SM 28:1;O2

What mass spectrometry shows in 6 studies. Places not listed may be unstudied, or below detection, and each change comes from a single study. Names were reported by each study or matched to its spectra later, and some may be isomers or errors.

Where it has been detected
- aortic valve (Homo sapiens); 1 study
- blood (Homo sapiens); 1 study
- blood plasma (Mus musculus); 1 study
- liver (Mus musculus); 1 study

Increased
- fibrotic vs mildly diseased section — tricuspid aortic valve tissue from female patients with fibro-calcific aortic valve disease — 3.5x (n=6)
- calcific vs mildly diseased section — tricuspid aortic valve tissue from female patients with fibro-calcific aortic valve disease — 6.5x (n=6)
- calcific vs mildly diseased section — tricuspid aortic valve tissue from male patients with fibro-calcific aortic valve disease — 2.5x (n=8)
- calcific vs mildly diseased section — bicuspid aortic valve tissue from male patients with fibro-calcific aortic valve disease — 9.8x (n=4)
- lauric acid-rich diet vs normal chow, both with vehicle — plasma of female mice with experimental autoimmune encephalomyelitis — 52x (n=9)

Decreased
- macrophage Hif1a knockout vs wild type, maternal high-fat diet and control diet for offspring — liver of adult male C57BL/6 mice — 4.7x (n=5)